**Proteins in the liquid fraction of rhesus macaque seminal fluid before THC exposure [1-328 of 1644]**

Semen was collected by electro-ejaculation from sexually mature male rhesus macaques before they began a months-long regimen of daily THC edibles. After liquefaction, the liquid seminal fluid was separated from the solid coagulum and analysed without sperm. These are the baseline samples against which later dosing and recovery time points are compared.

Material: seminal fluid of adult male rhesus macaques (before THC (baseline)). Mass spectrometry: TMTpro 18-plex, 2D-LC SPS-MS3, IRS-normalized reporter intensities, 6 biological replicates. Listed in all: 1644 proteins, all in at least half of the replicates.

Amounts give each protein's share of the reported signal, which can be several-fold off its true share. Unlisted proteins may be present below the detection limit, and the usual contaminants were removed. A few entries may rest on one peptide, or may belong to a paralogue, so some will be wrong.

ALB (Albumin): 21%; TGM4 (TGc domain-containing protein): 11%; SERPINA5 (Serpin family A member 5): 7.8%; A0A5F8AN13 (Semenogelin II): 6.1%; NPC2 (Epididymal secretory protein E1): 4.2%; SLPI (Uncharacterized protein): 3.4%; LCN2 (Lipocalin 2): 2.4%; ACP3 (Acid phosphatase 3): 1.8%; MSMB (Beta-microseminoprotein): 1.6%; SEMG2 (Semenogelin-2): 1.4%; PTGDS (Glutathione-independent PGD synthase): 1.4%; LOC700936 (Glutathione hydrolase): 1.3%; LYZ (Lysozyme C): 1.2%; KLK3 (Prostate-specific antigen): 1%; ECM1 (Extracellular matrix protein 1): 1%; CST3 (Cystatin-C): 0.99%; LTF (Lactotransferrin): 0.86%; GPX5 (Glutathione peroxidase): 0.76%; SERPINA3 (Serpin family A member 3): 0.63%; CES5A (Carboxylic ester hydrolase): 0.59%; CLU (Clusterin): 0.57%; A0A5F8AD54 (Ig-like domain-containing protein): 0.56%; SERPINA1 (Serpin family A member 1): 0.51%; H9H2V9 (Ig-like domain-containing protein): 0.47%; PGK2 (Phosphoglycerate kinase): 0.44%; HEXB (Beta-hexosaminidase): 0.43%; SPAG11B (Uncharacterized protein): 0.42%; SERPING1 (Serpin family G member 1): 0.4%; SERPINA2 (SERPIN domain-containing protein): 0.37%.
F7HL06 (Ig-like domain-containing protein): 0.37%; APCS (Pentaxin): 0.35%; TF (Beta-1 metal-binding globulin): 0.33%; GC (Gc-globulin): 0.31%; PATE4 (Uncharacterized protein): 0.3%; ELSPBP1 (Epididymal sperm binding protein 1): 0.29%; GPI (Glucose-6-phosphate isomerase): 0.29%; HPX (Hemopexin): 0.29%; C3 (Complement C3): 0.28%; PIGR (Polymeric immunoglobulin receptor): 0.27%; LPO (Lactoperoxidase): 0.26%; QPCT (Glutaminyl-peptide cyclotransferase): 0.25%; CST6 (Cystatin domain-containing protein): 0.24%; F6QQP0 (Ig-like domain-containing protein): 0.24%; CA4 (Carbonic anhydrase): 0.22%; CRISP1 (Cysteine-rich secretory protein 1): 0.22%; CTSB (Cathepsin B): 0.21%; ADAM7 (ADAM metallopeptidase domain 7): 0.21%; LOC715292 (VWFA domain-containing protein): 0.2%; PGAM2 (Phosphoglycerate mutase): 0.2%; GAA (Glucosidase alpha, acid): 0.18%; SERPINF2 (Serpin family F member 2): 0.18%; QSOX1 (Sulfhydryl oxidase): 0.17%; CFH (Uncharacterized protein): 0.17%; LCP1 (Lymphocyte cytosolic protein 1): 0.17%; SIAE (Sialic acid acetylesterase): 0.16%; EDDM3B (Epididymal protein 3B): 0.16%; ACE (Angiotensin-converting enzyme): 0.15%; RNASET2 (Ribonuclease T2): 0.15%.
ENO1 (2-phospho-D-glycerate hydro-lyase): 0.15%; CD177 (CD177 molecule): 0.15%; FAM3D (ILEI domain-containing protein): 0.14%; LGMN (Asparaginyl endopeptidase): 0.14%; WFDC2 (WAP four-disulfide core domain 2): 0.14%; PPIB (Peptidyl-prolyl cis-trans isomerase): 0.13%; C7 (Complement C7): 0.13%; SERPINF1 (Serpin family F member 1): 0.13%; DPP4 (Dipeptidyl peptidase 4): 0.13%; AKR1B1 (Aldo_ket_red domain-containing protein): 0.13%; IGF2R (Insulin like growth factor 2 receptor): 0.13%; HSPA1L (Heat shock protein family A (Hsp70) member 1 like): 0.13%; SORD (L-iditol 2-dehydrogenase): 0.13%; BPIFB1 (BPI1 domain-containing protein): 0.13%; PSAP (Prosaposin): 0.13%; CTSC (Cathepsin C): 0.12%; ANPEP (Aminopeptidase): 0.12%; PEBP4 (Phosphatidylethanolamine binding protein 4): 0.12%; GGH (Folate gamma-glutamyl hydrolase): 0.12%; THBS1 (Thrombospondin 1): 0.12%; PGK1 (Phosphoglycerate kinase): 0.12%; LOC709274 (Peptidase S1 domain-containing protein): 0.11%; LGALS3BP (Galectin 3 binding protein): 0.11%; HK1 (Hexokinase): 0.11%; BSPH1 (Binder of sperm protein homolog 1): 0.11%; F7DKI0 (Ig-like domain-containing protein): 0.11%; C9 (Complement component C9): 0.11%; GM2A (GM2 ganglioside activator): 0.1%; SPAM1 (Hyaluronidase): 0.1%.
C2 (C3/C5 convertase): 0.098%; AZGP1 (Alpha-2-glycoprotein 1, zinc-binding): 0.096%; ENPP3 (Ectonucleotide pyrophosphatase/phosphodiesterase 3): 0.096%; LAP3 (Cysteinylglycine-S-conjugate dipeptidase): 0.095%; SPINT4 (Serine peptidase inhibitor, Kunitz type 4): 0.093%; ALDOA (Fructose-bisphosphate aldolase): 0.093%; LDHB (L-lactate dehydrogenase): 0.091%; AGA (Aspartylglucosaminidase): 0.09%; ACTB (Uncharacterized protein): 0.089%; FOLR1 (Folate receptor alpha): 0.088%; GLIPR1L1 (GLIPR1 like 1): 0.087%; CRISP3 (ShKT domain-containing protein): 0.087%; APOH (Apolipoprotein H): 0.086%; MMP2 (72 kDa gelatinase): 0.086%; IGKC (Immunoglobulin kappa constant): 0.085%; EFNA1 (Ephrin A1): 0.083%; GAPDH (Glyceraldehyde-3-phosphate dehydrogenase): 0.082%; SERPINC1 (Antithrombin-III): 0.082%; MDH1 (Malate dehydrogenase): 0.082%; CCT8 (CCT-theta): 0.081%; CLSTN1 (Calsyntenin 1): 0.081%; GRN (Granulin precursor): 0.078%; LDHC (L-lactate dehydrogenase): 0.078%; PPIC (Peptidyl-prolyl cis-trans isomerase): 0.076%; CALR (Calreticulin): 0.076%; BASP1 (Brain acid soluble protein 1): 0.074%; CAND1 (Cullin associated and neddylation dissociated 1): 0.074%; GSTM3 (Glutathione transferase): 0.074%; MFGE8 (Uncharacterized protein): 0.073%.
RAK2 (Inactive ribonuclease-like protein 9): 0.073%; MANBA (Beta-mannosidase): 0.072%; SOD1 (Superoxide dismutase [Cu-Zn]): 0.072%; C14H11orf91 (CD59 glycoprotein): 0.072%; SCPEP1 (Carboxypeptidase): 0.071%; PARK7 (Maillard deglycase): 0.071%; MAN2B2 (Alpha-mannosidase): 0.071%; MME (Atriopeptidase): 0.07%; HSPA5 (78 kDa glucose-regulated protein): 0.069%; CTSH (Cathepsin H): 0.069%; EZR (Ezrin): 0.069%; CFI (Uncharacterized protein): 0.069%; AFM (Afamin): 0.069%; CCT5 (CCT-epsilon): 0.068%; FUCA1 (Alpha-L-fucosidase I): 0.067%; NME2 (Nucleoside diphosphate kinase): 0.067%; DEFB1 (Beta-defensin 1): 0.067%; LOC717432 (Ig-like domain-containing protein): 0.065%; AHCY (Adenosylhomocysteinase): 0.065%; TPPP2 (Tubulin polymerization promoting protein family member 2): 0.064%; FHL1 (Four and a half LIM domains 1): 0.064%; ATRN (Attractin): 0.064%; IGHM (Immunoglobulin heavy constant mu): 0.064%; DPEP3 (Dipeptidase): 0.062%; CCT2 (CCT-beta): 0.062%; IDH1 (Isocitrate dehydrogenase): 0.061%; HEXA (Beta-hexosaminidase): 0.061%; RNASE4 (Ribonuclease A family member 4): 0.061%; AOC1 (Amine oxidase): 0.06%.
HSP90AA1 (HATPase_c domain-containing protein): 0.059%; UGP2 (UTP--glucose-1-phosphate uridylyltransferase): 0.059%; PLBD2 (Phospholipase B-like): 0.059%; ACR (Acrosin): 0.058%; PFKP (ATP-dependent 6-phosphofructokinase): 0.057%; ALPL (Alkaline phosphatase): 0.057%; IFITM10 (Peptidase A1 domain-containing protein): 0.057%; PLA1A (Phospholipase A1 member A): 0.057%; GSN (Actin-depolymerizing factor): 0.055%; PGD (6-phosphogluconate dehydrogenase, decarboxylating): 0.054%; CD44 (CD44 antigen): 0.054%; TPI1 (Triosephosphate isomerase): 0.054%; F7GMK4 (Ig-like domain-containing protein): 0.053%; GOLM1 (Golgi membrane protein 1): 0.053%; BTD (Biotinidase): 0.053%; BGN (Biglycan): 0.052%; PRDX1 (Peroxiredoxin-1): 0.052%; IL1R2 (Interleukin 1 receptor type 2): 0.052%; GOT1 (Aspartate aminotransferase): 0.052%; TCP1 (CCT-alpha): 0.051%; NPEPPS (Aminopeptidase): 0.051%; CTSZ (Cathepsin X): 0.05%; CCT7 (T-complex protein 1 subunit eta): 0.05%; C1RL (Complement C1r subcomponent-like protein): 0.05%; GALM (Aldose 1-epimerase): 0.049%; PRDX6 (Peroxiredoxin-6): 0.049%; CP (Ceruloplasmin): 0.049%; DEFB128 (Beta-defensin): 0.049%; COTL1 (Coactosin-like protein): 0.048%.
ZPBP (Uncharacterized protein): 0.047%; WDR83OS (Alpha-mannosidase): 0.046%; IL4I1 (Amine oxidase): 0.046%; PRKAR2A (Protein kinase cAMP-dependent type II regulatory subunit alpha): 0.046%; SOD3 (Superoxide dismutase): 0.046%; GLB1L3 (Beta-galactosidase): 0.046%; A0A1D5RHF9 (Interferon-induced transmembrane protein 1): 0.046%; CTBS (Chitobiase): 0.046%; LOC709999 (Uncharacterized protein): 0.045%; HSPA8 (Heat shock cognate 71 kDa protein isoform 1): 0.045%; SPACA5 (Lysozyme E): 0.045%; PRSS22 (Peptidase S1 domain-containing protein): 0.045%; NAGLU (Uncharacterized protein): 0.044%; JCHAIN (Uncharacterized protein): 0.044%; IGFBP3 (Insulin-like growth factor-binding protein 3): 0.044%; A1BG (Alpha-1-B glycoprotein): 0.043%; APOA1 (Apolipoprotein A-I): 0.043%; CTSL (Cathepsin L): 0.043%; PATE2 (Uncharacterized protein): 0.043%; SGSH (N-sulfoglucosamine sulfohydrolase): 0.043%; CCT3 (T-complex protein 1 subunit gamma): 0.042%; GLG1 (Golgi apparatus protein 1): 0.042%; CA6 (Carbonic anhydrase): 0.042%; GALNT10 (Polypeptide N-acetylgalactosaminyltransferase): 0.042%; DEFB129 (Uncharacterized protein): 0.041%; HRG (Histidine rich glycoprotein): 0.039%; PPIA (Peptidyl-prolyl cis-trans isomerase A): 0.039%; HSPA4L (Uncharacterized protein): 0.039%; VNN1 (Vanin 1): 0.038%.
PM20D1 (Peptidase M20 domain containing 1): 0.038%; TTR (Transthyretin): 0.038%; LRP2 (LDL receptor related protein 2): 0.038%; ALDH1A1 (Aldehyde dehydrogenase 1 family member A1): 0.038%; CD55 (Uncharacterized protein): 0.038%; CANT1 (Calcium activated nucleotidase 1): 0.037%; YWHAZ (14-3-3 protein zeta/delta): 0.037%; SORT1 (Sortilin 1): 0.037%; AKR1B10 (Aldo_ket_red domain-containing protein): 0.037%; ORM1 (Alpha-1-acid glycoprotein): 0.037%; GPC4 (Glypican-4): 0.037%; UBC (Uncharacterized protein): 0.037%; APOE (Apolipoprotein E): 0.036%; APP (Amyloid-beta A4 protein): 0.036%; TKFC (Bifunctional ATP-dependent dihydroxyacetone kinase/FAD-AMP lyase (cyclizing)): 0.036%; BSG (Uncharacterized protein): 0.036%; ADGRG2 (Adhesion G protein-coupled receptor G2): 0.036%; EGFR (Epidermal growth factor receptor): 0.036%; BPIFB2 (BPI2 domain-containing protein): 0.036%; ADH5 (S-(hydroxymethyl)glutathione dehydrogenase): 0.035%; ATOX1 (Copper transport protein ATOX1): 0.035%; PTPA (Serine/threonine-protein phosphatase 2A activator): 0.035%; FUCA2 (Alpha-L-fucosidase): 0.035%; CUL3 (Cullin-3): 0.035%; SPINK2 (Kazal-like domain-containing protein): 0.034%; PGM1 (Phosphoglucomutase 1): 0.034%; ENPP5 (Ectonucleotide pyrophosphatase/phosphodiesterase family member 5): 0.034%; CPVL (Carboxypeptidase): 0.033%; PLTP (Phospholipid transfer protein): 0.033%.
ACRBP (Acrosin-binding protein): 0.033%; DPP7 (Uncharacterized protein): 0.033%; AHSG (Alpha-2-HS-glycoprotein): 0.032%; TCN2 (Transcobalamin 2): 0.032%; PROM2 (Uncharacterized protein): 0.032%; CCT4 (T-complex protein 1 subunit delta): 0.031%; FBP1 (Fructose-bisphosphatase): 0.031%; MGAT2 (Alpha-1,6-mannosyl-glycoprotein 2-beta-N-acetylglucosaminyltransferase): 0.031%; PLG (Plasminogen): 0.031%; ASRGL1 (Asparaginase-like protein 1): 0.03%; DAG1 (Dystroglycan): 0.03%; GALNT6 (Polypeptide N-acetylgalactosaminyltransferase): 0.03%; CNDP1 (Carnosine dipeptidase 1): 0.03%; PLS3 (Plastin 3): 0.03%; ITM2B (Integral membrane protein 2): 0.029%; GDI2 (Rab GDP dissociation inhibitor): 0.029%; CPE (Carboxypeptidase E): 0.029%; WFDC8 (Uncharacterized protein): 0.029%; HPRT1 (Hypoxanthine phosphoribosyltransferase): 0.029%; ACLY (ATP-citrate synthase): 0.029%; SEMA3C (Semaphorin-3C): 0.029%; ADAM2 (Disintegrin and metalloproteinase domain-containing protein 2): 0.029%; TIMP1 (Metalloproteinase inhibitor 1): 0.029%; PGP (Uncharacterized protein): 0.028%; PEBP1 (Uncharacterized protein): 0.028%; PSMA1 (Proteasome 20S subunit alpha 1): 0.028%; B4GALT1 (Beta-1,4-galactosyltransferase 1): 0.028%; CA2 (Carbonic anhydrase): 0.028%; ACSBG2 (Acyl-CoA synthetase bubblegum family member 2): 0.027%.
GLOD4 (Glyoxalase domain-containing protein 4): 0.027%; CFL1 (Cofilin, non-muscle isoform): 0.027%; LDHA (L-lactate dehydrogenase): 0.027%; GNS (N-acetylglucosamine-6-sulfatase): 0.027%; PSMB5 (Proteasome subunit beta): 0.027%; UBA1 (Ubiquitin-activating enzyme E1): 0.027%; PSMA6 (Proteasome subunit alpha type): 0.027%; SPINT3 (Serine peptidase inhibitor, Kunitz type 3): 0.026%; NAGA (Alpha-galactosidase): 0.026%; PITPNA (Phosphatidylinositol transfer protein alpha): 0.026%; GSTP1 (Glutathione S-transferase P): 0.025%; RAK1 (Inactive ribonuclease-like protein 9): 0.025%; SERPINA4 (SERPIN domain-containing protein): 0.024%; SELENBP1 (Selenium-binding protein 1): 0.024%; MAN2C1 (Alpha-mannosidase): 0.024%; DNASE2 (Deoxyribonuclease II): 0.024%; BLMH (Bleomycin hydrolase): 0.024%; SLC3A2 (4F2 cell-surface antigen heavy chain isoform c): 0.024%; F7GIC0 (VWFD domain-containing protein): 0.024%; ANXA5 (Annexin): 0.024%; TACSTD1 (Epithelial cell adhesion molecule): 0.024%; CREG1 (Uncharacterized protein): 0.023%; PRKACA (cAMP-dependent protein kinase): 0.023%; IL1RAP (Interleukin-1 receptor accessory protein): 0.023%; ANXA2 (Annexin): 0.023%; NUCB2 (Nucleobindin-2): 0.023%; CDH1 (Cadherin-1): 0.023%; ASAH1 (Ceramidase): 0.023%; SLC44A4 (Choline transporter-like protein): 0.023%.
CPD (Carboxypeptidase D): 0.023%; FABP5 (Epidermal-type fatty acid-binding protein): 0.022%; PDIA3 (Protein disulfide-isomerase): 0.022%; ACO1 (Citrate hydro-lyase): 0.022%; ACRV1 (Acrosomal vesicle protein 1): 0.022%; LOC721200 (Uncharacterized protein): 0.022%; PTPRG (Protein-tyrosine-phosphatase): 0.022%; CRISPLD2 (Cysteine rich secretory protein LCCL domain containing 2): 0.022%; CLEC3B (Tetranectin): 0.022%; LTA4H (Leukotriene A(4) hydrolase): 0.022%; GSTM5 (Glutathione transferase): 0.022%; PRDX2 (Peroxiredoxin-2): 0.022%; HSP90B1 (Endoplasmin): 0.022%; PSMA4 (Proteasome subunit alpha type): 0.022%; VNN2 (Vanin 2): 0.021%; SPACA3 (Sperm acrosome membrane-associated protein 3): 0.021%; IGFBP5 (Insulin-like growth factor-binding protein 5): 0.02%; AK1 (Nucleoside-diphosphate kinase): 0.02%; EDDM13 (Uncharacterized protein): 0.02%; P4HB (Protein disulfide-isomerase): 0.02%; TPP2 (Tripeptidyl-peptidase 2): 0.02%; PATE3 (Uncharacterized protein): 0.02%; EFNB1 (EPH-related receptor tyrosine kinase ligand 2): 0.02%; PLOD1 (Procollagen-lysine 5-dioxygenase): 0.02%; LOC715795 (MFS domain-containing protein): 0.02%; PGAM1 (Phosphoglycerate mutase): 0.02%; TKT (Transketolase): 0.02%; PSMA3 (Proteasome subunit alpha type): 0.019%; FABP3 (Fatty acid-binding protein, heart): 0.019%.
EXTL2 (Exostosin like glycosyltransferase 2): 0.019%; PRCP (Prolylcarboxypeptidase): 0.019%; BBOX1 (Gamma-butyrobetaine hydroxylase): 0.019%; PLBD1 (Phospholipase B-like): 0.019%; A0A5F8A2S3 (Uncharacterized protein): 0.019%; IMPA1 (Inositol-1-monophosphatase): 0.019%; DEFB118 (Defensin beta 118): 0.019%; IGFBP7 (Insulin like growth factor binding protein 7): 0.019%; IDS (Iduronate 2-sulfatase isoform a): 0.018%.

Secretions of the main parts of the male tract are represented. Transglutaminase 4, acid phosphatase 3, beta-microseminoprotein and prostate-specific antigen come from the prostate, and semenogelins from the seminal vesicles. Epididymal proteins such as NPC2, GPX5, CRISP1 and ELSPBP1 are also present, alongside plasma-derived albumin, transferrin and hemopexin, and serpins. Values are each protein's share of the total signal, not absolute amounts.